**Macaca fascicularis ARF6 – ADP ribosylation factor 6**

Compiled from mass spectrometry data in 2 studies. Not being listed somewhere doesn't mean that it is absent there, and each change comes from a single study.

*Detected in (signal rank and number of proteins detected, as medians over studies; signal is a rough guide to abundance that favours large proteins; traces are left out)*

spinal cord [no. 1100 of 5200 (1 study)]
cerebral cortex [no. 1400 of 5300 (1 study)]

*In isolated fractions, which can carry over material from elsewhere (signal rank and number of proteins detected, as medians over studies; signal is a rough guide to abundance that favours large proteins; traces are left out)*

cerebral cortex, synaptosomes [no. 1100 of 7900 (1 study)]